== Ell3 (RNA polymerase II elongation factor ELL3), Mus musculus ==

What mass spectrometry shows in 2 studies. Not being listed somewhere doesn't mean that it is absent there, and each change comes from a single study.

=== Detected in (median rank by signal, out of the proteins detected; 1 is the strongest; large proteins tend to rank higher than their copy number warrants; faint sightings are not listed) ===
marginal zone B cells	rank 3100 of 4900 (1 study)
splenic marginal zone B cells	rank 3100 of 4900 (1 study)

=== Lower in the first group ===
LPS + IL-4 stimulation vs naive, in primary B cells from mouse lymph nodes, activated in culture: quantified only in naive (n=3)
LPS and IL-4 (24 h) vs naive, in CD19+ B cells sorted from lymph nodes of adult C57BL/6 mice: 81-fold (n=3)
anti-CD40 + IL-4 (40 h) vs naive, in B cells purified from lymph nodes of adult C57BL/6 mice: 11-fold (n=3)
anti-IgM + anti-CD40 (40 h) vs naive, in B cells purified from lymph nodes of adult C57BL/6 mice: 78-fold (n=3)
anti-IgM + anti-CD40 + IL-4 (40 h) vs naive, in B cells purified from lymph nodes of adult C57BL/6 mice: quantified only in naive (n=3)